mrps7 – Small ribosomal subunit protein uS7m, Danio rerio

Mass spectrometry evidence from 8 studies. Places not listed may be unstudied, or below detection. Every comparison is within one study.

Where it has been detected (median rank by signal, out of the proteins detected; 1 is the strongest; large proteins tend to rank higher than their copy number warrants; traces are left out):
- embryo	no. 1800 of 5700 (2 studies, 1300 to 2300)
- retina	no. 920 of 1300 (1 study)
- PAC2 cells	no. 2500 of 6400 (1 study)
- ventricle	no. 2400 of 5000 (1 study)
- larval trunk	no. 3000 of 5700 (1 study)
- liver	no. 2900 of 5200 (1 study)
- atrium	no. 2900 of 5300 (1 study)
- larva	no. 3600 of 6000 (1 study)

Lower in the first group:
- zebrafish PAC2 embryonic cell line cultured cells; day 18 (early stationary phase) vs day 7 (mid-exponential phase): 2.7× (n=3)